Arabidopsis thaliana GSTU22 – Glutathione S-transferase U22

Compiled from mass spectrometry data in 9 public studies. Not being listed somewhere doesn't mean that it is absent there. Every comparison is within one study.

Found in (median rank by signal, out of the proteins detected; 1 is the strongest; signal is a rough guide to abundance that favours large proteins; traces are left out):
  root; #480 of 6200 (4 studies, 140 to 3200)
  seedling; #3200 of 5800 (5 studies, 1800 to 3900)

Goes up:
  nitrogen starvation vs control with nitrogen [Arabidopsis thaliana Col-0 plants]: 3-fold (n=4)
  nitrogen starvation vs control with nitrogen, in atg5 knockout [Arabidopsis thaliana plants]: 16-fold (n=4)
  nitrogen starvation vs control with nitrogen, in atg7 knockout [Arabidopsis thaliana plants]: 9.4-fold (n=4)
  nitrogen starvation vs control with nitrogen, in atg8 nine-gene mutant [Arabidopsis thaliana plants]: 11-fold (n=4)

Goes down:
  10 mM KNO3 vs 1 mM KNO3, in Col-0 wild type [roots of 11-day-old Arabidopsis thaliana seedlings]: 2.3-fold (n=4)
  10 mM KNO3 vs 1 mM KNO3, in nlp7 mutant [roots of 11-day-old Arabidopsis thaliana seedlings]: 2.3-fold (n=4)
  10 mM KNO3 vs 1 mM KNO3, in anac mutant [roots of 11-day-old Arabidopsis thaliana seedlings]: 2.7-fold (n=3)
  72 h white light vs 0 h (etiolated) [whole seedlings of Arabidopsis thaliana Col-0 grown 3 days in the dark]: 3-fold (n=3)
  96 h white light vs 0 h (etiolated) [whole seedlings of Arabidopsis thaliana Col-0 grown 3 days in the dark]: 4.7-fold (n=3)